## STOML2 (PHB domain-containing protein), Macaca fascicularis [G7PS14]

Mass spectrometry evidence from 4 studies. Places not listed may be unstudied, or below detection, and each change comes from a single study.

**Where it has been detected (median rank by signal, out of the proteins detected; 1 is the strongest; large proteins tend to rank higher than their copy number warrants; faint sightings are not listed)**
liver  rank 1000 of 4300 (1 study)
sperm  rank 980 of 1500 (1 study)
cerebral cortex  rank 1800 of 5300 (1 study)
spinal cord  rank 2200 of 5200 (1 study)

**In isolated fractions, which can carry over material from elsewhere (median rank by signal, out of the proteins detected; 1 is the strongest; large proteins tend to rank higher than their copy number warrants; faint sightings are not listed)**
cerebral cortex, synaptosomes  rank 750 of 7900 (1 study)

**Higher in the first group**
cryopreservation without AFP III vs fresh — sperm of adult cynomolgus macaques — 3.6x (n=3)